Title: crp-27 (Small ribosomal subunit protein uS8), Neurospora crassa

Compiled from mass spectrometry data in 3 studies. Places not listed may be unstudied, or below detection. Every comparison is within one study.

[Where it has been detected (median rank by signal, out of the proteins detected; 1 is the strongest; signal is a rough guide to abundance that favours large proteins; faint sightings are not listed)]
cultured cells: rank 260 of 3200 (2 studies, 180 to 340)
mycelium: rank 630 of 3600 (1 study)
conidia: rank 630 of 3600 (1 study)